# htpG (Chaperone protein HtpG), Cupriavidus necator [Q0K8D7]

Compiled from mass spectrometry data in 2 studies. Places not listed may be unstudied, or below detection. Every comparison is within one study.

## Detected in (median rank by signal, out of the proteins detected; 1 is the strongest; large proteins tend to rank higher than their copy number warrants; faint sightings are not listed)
cultured cells	rank 150 of 3100 (2 studies, 53 to 240)

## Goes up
Cupriavidus necator H16 cells from substrate-limited chemostats; dilution rate 0.25 per h vs 0.05 per h, both formate-limited: 2.1× (n=4)

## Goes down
Cupriavidus necator H16 strain 2071 autotrophic cultures; 5% CO2 vs 0.05% CO2: 1.9× (n=3)